Title: Naglu (N-acetyl-alpha-glucosaminidase), Rattus norvegicus [D3ZZL3]

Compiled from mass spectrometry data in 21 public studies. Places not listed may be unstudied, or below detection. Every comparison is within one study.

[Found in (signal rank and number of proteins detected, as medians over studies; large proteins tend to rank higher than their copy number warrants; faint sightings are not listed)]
  NR8383 cells	#420 of 6000 (1 study)
  cardiomyocyte-neuron co-culture	#800 of 2500 (1 study)
  Sertoli cells	#1400 of 4400 (1 study)
  R28 cells	#1500 of 4200 (1 study)
  bone marrow mesenchymal stromal cells	#2300 of 7300 (1 study)
  prostate	#1700 of 3900 (1 study)
  RCS cells	#1600 of 3400 (1 study)
  atrial cardiomyocytes	#1900 of 4400 (1 study)
  liver	#2400 of 5900 (2 studies, 1500 to 3300)
  INS-1E cells	#3200 of 10000 (1 study)
  testis	#2600 of 5600 (1 study)
  neurointermediate lobe of pituitary	#3100 of 7800 (1 study)
  kidney	#3100 of 7300 (3 studies, 2800 to 4900)
  spermatocytes	#2900 of 4300 (1 study)
  cardiomyocytes	#2900 of 4200 (2 studies, 2100 to 3800)
  submandibular gland	#3200 of 4700 (1 study)
  kidney tubules	#4100 of 5900 (1 study)

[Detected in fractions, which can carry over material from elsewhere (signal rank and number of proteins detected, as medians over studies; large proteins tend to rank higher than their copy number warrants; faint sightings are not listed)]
  L6 myoblasts, membranes	#1500 of 6200 (1 study)
  INS-1E cells, membranes	#2200 of 9300 (1 study)

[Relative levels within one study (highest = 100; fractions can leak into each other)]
  microvascular fragment spheroids 100, angiotumoroids 40, tumor cell spheroids 27
  fractions of INS-1E cells: membranes 100, whole 61, nucleus 23, cytoplasm 10

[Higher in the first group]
  neonatal rat ventricular myocytes in culture | Tbx18 transduction vs GFP transduction | 1.5× (n=5)

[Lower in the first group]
  angiotumoroids of primary rat breast tumor cells co-cultured with adipose-derived microvascular fragments in low-attachment culture vs spheroids of rat adipose-derived microvascular fragments grown in low-attachment culture | angiotumoroid (tumor cells plus microvascular fragments) vs microvascular fragment spheroid | 2.5× (n=4)
  membrane-enriched fraction of rat L6 myoblast cell line differentiated into myotubes | 1 day of differentiation vs undifferentiated myoblasts | 1.4× (n=3)
  membrane-enriched fraction of rat L6 myoblast cell line differentiated into myotubes | 3 days of differentiation vs undifferentiated myoblasts | 1.7× (n=3)
  membrane-enriched fraction of rat L6 myoblast cell line differentiated into myotubes | 7-day myotubes vs undifferentiated myoblasts | 2× (n=3)

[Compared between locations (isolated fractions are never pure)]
  Rattus norvegicus INS-1E cells | cytoplasm vs total lysate | 9.4× lower (n=3)
  Rattus norvegicus INS-1E cells | nucleus vs total lysate | 2.6× lower (n=3)